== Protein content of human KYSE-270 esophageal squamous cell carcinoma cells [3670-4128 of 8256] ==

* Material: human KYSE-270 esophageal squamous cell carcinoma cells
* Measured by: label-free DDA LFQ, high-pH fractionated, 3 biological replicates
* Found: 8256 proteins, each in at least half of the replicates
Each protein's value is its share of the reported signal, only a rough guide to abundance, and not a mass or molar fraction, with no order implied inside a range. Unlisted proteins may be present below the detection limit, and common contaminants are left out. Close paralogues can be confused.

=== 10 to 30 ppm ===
gene_name	protein_id
ABCB6	Q9NP58
ABCC4	O15439
ABCD4	O14678
ABHD12	Q8N2K0
ABRACL	Q9P1F3
ACAD10	Q6JQN1
ACAD11	Q709F0
ACOT8	O14734
ACTR5	Q9H9F9
ADAM9	Q13443
AGFG1	P52594
AGO2	Q9UKV8
AGO3	Q9H9G7
ALDH16A1	Q8IZ83
ALMS1	Q8TCU4
AMACR	Q9UHK6
AMPD2	Q01433
ANK1	P16157
AP2S1	P53680
ARAP1	Q96P48
ARF5	P84085
ARFGEF2	Q9Y6D5
ARFRP1	Q13795
ARHGAP29	Q52LW3
ARHGEF10	O15013
ARHGEF18	Q6ZSZ5
ARL6IP4	Q66PJ3
ASMTL	O95671
ATF7	P17544
ATG3	Q9NT62
ATP11A	P98196
ATP11B	Q9Y2G3
ATP11C	Q8NB49
ATP6V1E1	P36543
ATP6V1G1	O75348
B4GAT1	O43505
BABAM2	Q9NXR7
BCAT1	P54687
BIN1	O00499
BLTP3A	Q6BDS2
BRD3	Q15059
BRMS1L	Q5PSV4
BUD13	Q9BRD0
C17orf75	Q9HAS0
C1orf174	Q8IYL3
C6orf132	Q5T0Z8
C9orf78	Q9NZ63
CAMK2D	Q13557
CAV2	P51636
CCDC93	Q567U6
CCNH	P51946
CCZ1/CCZ1B	P86791
CEMIP2	Q9UHN6
CENPB	P07199
CENPC	Q03188
CEP170	Q5SW79
CEPT1	Q9Y6K0
CFAP298	P57076
CFL2	Q9Y281
CHCHD4	Q8N4Q1
CHRAC1	Q9NRG0
CHST14	Q8NCH0
CKAP2	Q8WWK9
CLEC16A	Q2KHT3
CLP1	Q92989
CLTB	P09497
CLU	P10909
CMTR1	Q8N1G2
CNNM3	Q8NE01
CNNM4	Q6P4Q7
CNOT10	Q9H9A5
CNOT3	O75175
CNPY4	Q8N129
CNTNAP5	Q8WYK1
COA6	Q5JTJ3
COBL	O75128
COL18A1	P39060
COL4A1	P02462
COMMD8	Q9NX08
COQ7	Q99807
CPSF4	O95639
CRIP1	P50238
CRYZL1	O95825
CSK	P41240
CTHRC1	Q96CG8
CTSH	P09668
CYBC1	Q9BQA9
CYP20A1	Q6UW02
DAAM1	Q9Y4D1
DBI	P07108
DCP1A	Q9NPI6
DCUN1D1	Q96GG9
DEGS1	O15121
DHPS	P49366
DHRS1	Q96LJ7
DLG3	Q92796
DMAC2L	Q99766
DNAJC2	Q99543
DOCK9	Q9BZ29
DSCC1	Q9BVC3
DSN1	Q9H410
DUSP11	O75319
DYNLL2	Q96FJ2
EFL1	Q7Z2Z2
EGFL7	Q9UHF1
EIF1B	O60739
EIF5A2	Q9GZV4
ELL	P55199
ELMO3	Q96BJ8
ENDOD1	O94919
ENPP4	Q9Y6X5
ENSA	O43768
EP300	Q09472
EPN1	Q9Y6I3
EPN3	Q9H201
EPS8L2	Q9H6S3
ERICH1	Q86X53
EXT2	Q93063
FAF1	Q9UNN5
FAIM	Q9NVQ4
FAM120B	Q96EK7
FAM171A1	Q5VUB5
FAM234A	Q9H0X4
FAR2	Q96K12
FBXL12	Q9NXK8
FBXO2	Q9UK22
FBXO22	Q8NEZ5
FBXO38	Q6PIJ6
FCF1	Q9Y324
FDX1	P10109
FN3K	Q9H479
FNTA	P49354
FOXK2	Q01167
FRG1	Q14331
FYCO1	Q9BQS8
FZD6	O60353
GDA	Q9Y2T3
GEMIN2	O14893
GINS2	Q9Y248
GINS4	Q9BRT9
GLMP	Q8WWB7
GM2A	P17900
GMEB1	Q9Y692
GNAO1	P09471
GNG5	P63218
GOLGA1	Q92805
GORAB	Q5T7V8
GPATCH1	Q9BRR8
GPD1L	Q8N335
GSE1	Q14687
GTF2H4	Q92759
GTPBP3	Q969Y2
GUF1	Q8N442
GXYLT1	Q4G148
HCLS1	P14317
HDHD3	Q9BSH5
HELZ	P42694
HERC5	Q9UII4
HINT3	Q9NQE9
HLA-DQB1	P01920
HLA-G	P17693
HOOK3	Q86VS8
HS2ST1	Q7LGA3
HTT	P42858
HYCC1	Q9BYI3
ICE1	Q9Y2F5
IFI35	P80217
IFT25	Q9Y547
IGBP1	P78318
ISCU	Q9H1K1
ITM2B	Q9Y287
JAM3	Q9BX67
JUN	P05412
KANK1	Q14678
KAT6A	Q92794
KCNAB2	Q13303
KCTD12	Q96CX2
KDM1B	Q8NB78
KDM4A	O75164
KHDC4	Q7Z7F0
KIAA2013	Q8IYS2
KIF13B	Q9NQT8
KIF14	Q15058
KIN	O60870
KLHL11	Q9NVR0
KLHL7	Q8IXQ5
KNL1	Q8NG31
KTI12	Q96EK9
L3MBTL3	Q96JM7
LAMTOR5	O43504
LANCL1	O43813
LDAH	Q9H6V9
LGALS1	P09382
LGALS8	O00214
LIMCH1	Q9UPQ0
LOXL2	Q9Y4K0
LPCAT3	Q6P1A2
LRCH4	O75427
LRRFIP1	Q32MZ4
LRRFIP2	Q9Y608
LSM12	Q3MHD2
LSM3	P62310
LSM6	P62312
LTBP1	Q14766
LUC7L	Q9NQ29
LY75	O60449
LYPLAL1	Q5VWZ2
LYRM4	Q9HD34
MAP1B	P46821
MAP4K4	O95819
MAPK3	P27361
MARS2	Q96GW9
MBD1	Q9UIS9
MBIP	Q9NS73
MCL1	Q07820
MECOM	Q03112
MED18	Q9BUE0
MED19	A0JLT2
MEMO1	Q9Y316
METTL14	Q9HCE5
MGAT2	Q10469
MID1	O15344
MKLN1	Q9UL63
MND1	Q9BWT6
MOB1A	Q9H8S9
MON2	Q7Z3U7
MOSPD2	Q8NHP6
MPC2	O95563
MPI	P34949
MRPL30	Q8TCC3
MRPL54	Q6P161
MRPS18A	Q9NVS2
MRPS21	P82921
MRPS24	Q96EL2
MSI2	Q96DH6
MTARC1	Q5VT66
MTO1	Q9Y2Z2
MTR	Q99707
MVD	P53602
MYO5A	Q9Y4I1
NAGLU	P54802
NCAM1	P13591
NCAPG2	Q86XI2
NCBP2	P52298
NCBP2AS2	Q69YL0
NDUFAF4	Q9P032
NDUFAF6	Q330K2
NECTIN1	Q15223
NEFL	P07196
NFRKB	Q6P4R8
NFYB	P25208
NFYC	Q13952
NIT1	Q86X76
NME3	Q13232
NOVA1	P51513
NRAS	P01111
NRBP1	Q9UHY1
NSMCE1	Q8WV22
NTHL1	P78549
NUDT16	Q96DE0
NUDT8	Q8WV74
NUF2	Q9BZD4
NUP42	O15504
NUSAP1	Q9BXS6
OBI1	Q5W0B1
OBSL1	O75147
OCRL	Q01968
ODF2	Q5BJF6
OFD1	O75665
OSBPL11	Q9BXB4
OSBPL5	Q9H0X9
OSMR	Q99650
OXSM	Q9NWU1
PACC1	Q9H813
PAK4	O96013
PALLD	Q8WX93
PAPSS2	O95340
PARL	Q9H300
PARP4	Q9UKK3
PBK	Q96KB5
PCBD1	P61457
PDRG1	Q9NUG6
PEX11B	O96011
PEX6	Q13608
PFN2	P35080
PHAX	Q9H814
PHF23	Q9BUL5
PHF8	Q9UPP1
PIP5K1A	Q99755
PISD	Q9UG56
PKP4	Q99569
PLA2G15	Q8NCC3
PLD1	Q13393
PLEK2	Q9NYT0
PMM2	O15305
POLE2	P56282
POLR2L	P62875
POLR3B	Q9NW08
POMGNT1	Q8WZA1
POP7	O75817
PPOX	P50336
PPP4R1	Q8TF05
PPP4R2	Q9NY27
PRKACB	P22694
PRKAG1	P54619
PRNP	P04156
PRPF18	Q99633
PSMF1	Q92530
PSMG2	Q969U7
PTPMT1	Q8WUK0
PTPN13	Q12923
PTPN23	Q9H3S7
PTPN6	P29350
PTPRS	Q13332
PVR	P15151
QRSL1	Q9H0R6
RAB1A	P62820
RAB27A	P51159
RAB3A	P20336
RAB5B	P61020
RABL3	Q5HYI8
RAMAC	Q9BTL3
RAP2C	Q9Y3L5
RASA3	Q14644
RBFOX2	O43251
RBM15B	Q8NDT2
RBM45	Q8IUH3
RBPMS	Q93062
RCE1	Q9Y256
REEP6	Q96HR9
RELA	Q04206
REPS1	Q96D71
REXO2	Q9Y3B8
RHEB	Q15382
RINT1	Q6NUQ1
RNASEH2A	O75792
RNF169	Q8NCN4
RNGTT	O60942
RPIA	P49247
RPP40	O75818
RPS27L	Q71UM5
RSBN1L	Q6PCB5
RSRC1	Q96IZ7
RTF2	Q9BY42
SAP30	O75446
SCAMP1	O15126
SCFD2	Q8WU76
SDE2	Q6IQ49
SDR16C5	Q8N3Y7
SEC11C	Q9BY50
SERINC1	Q9NRX5
SETDB1	Q15047
SGF29	Q96ES7
SGPP1	Q9BX95
SGSM2	O43147
SH3BGRL3	Q9H299
SH3GLB2	Q9NR46
SHROOM3	Q8TF72
SIGMAR1	Q99720
SIN3B	O75182
SIRT3	Q9NTG7
SIRT5	Q9NXA8
SLC1A4	P43007
SLC35A3	Q9Y2D2
SLC35B2	Q8TB61
SLC38A10	Q9HBR0
SLC38A2	Q96QD8
SLC39A6	Q13433
SLC4A2	P04920
SLC5A3	P53794
SLC5A6	Q9Y289
SLC9A1	P19634
SLFN11	Q7Z7L1
SLMAP	Q14BN4
SMARCA2	P51531
SNX12	Q9UMY4
SOX15	O60248
SP110	Q9HB58
SPATS2	Q86XZ4
SPC24	Q8NBT2
SPINT2	O43291
SREK1	Q8WXA9
STRN3	Q13033
STX17	P56962
SYNE3	Q6ZMZ3
TACC1	O75410
TAF1	P21675
TAF7	Q15545
TBC1D24	Q9ULP9
TBCE	Q15813
TBPL1	P62380
TCAF1	Q9Y4C2
TEFM	Q96QE5
TGFB2	P61812
TGS1	Q96RS0
THEM4	Q5T1C6
THYN1	Q9P016
TIGAR	Q9NQ88
TIMELESS	Q9UNS1
TIMM8A	O60220
TJAP1	Q5JTD0
TMA16	Q96EY4
TMCC1	O94876
TMEM106B	Q9NUM4
TMEM165	Q9HC07
TMEM167A	Q8TBQ9
TMEM30A	Q9NV96
TMOD2	Q9NZR1
TMUB2	Q71RG4
TMX4	Q9H1E5
TOMM7	Q9P0U1
TONSL	Q96HA7
TOPBP1	Q92547
TOR1A	O14656
TP53BP2	Q13625
TP53I11	O14683
TRABD	Q9H4I3
TRAPPC3	O43617
TRERF1	Q96PN7
TRIM47	Q96LD4
TRIM56	Q9BRZ2
TRIO	O75962
TRIT1	Q9H3H1
TRNT1	Q96Q11
TTC13	Q8NBP0
TTF1	Q15361
TTF2	Q9UNY4
TXNDC15	Q96J42
UACA	Q9BZF9
UBE2L6	O14933
UBE2M	P61081
UBE3C	Q15386
UGT1A6	P19224
UGT8	Q16880
USP3	Q9Y6I4
USP8	P40818
UXS1	Q8NBZ7
VARS2	Q5ST30
VPS16	Q9H269
VPS33A	Q96AX1
VPS37B	Q9H9H4
VPS50	Q96JG6
VRK2	Q86Y07
WASH3P/WASH2P	C4AMC7
WIPI2	Q9Y4P8
XPO6	Q96QU8
XRCC4	Q13426
YIPF2	Q9BWQ6
YIPF4	Q9BSR8
YJU2	Q9BW85
YTHDC2	Q9H6S0
ZBTB10	Q96DT7
ZC3HC1	Q86WB0
ZCCHC3	Q9NUD5
ZGPAT	Q8N5A5
ZNF106	Q9H2Y7
ZNF512B	Q96KM6
ZNF800	Q2TB10
ZZZ3	Q8IYH5